**NP_001138373.1 – proteasome subunit alpha type-5, Sus scrofa**

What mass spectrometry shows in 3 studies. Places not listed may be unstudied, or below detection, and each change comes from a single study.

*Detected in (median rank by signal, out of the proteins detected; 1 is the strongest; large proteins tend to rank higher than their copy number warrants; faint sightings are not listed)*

- muscle satellite cells	no. 300 of 2700 (1 study)
- skeletal muscle (thigh)	no. 600 of 1700 (1 study)
- skeletal muscle (upper arm)	no. 600 of 1600 (1 study)
- skeletal muscle	no. 580 of 1400 (1 study)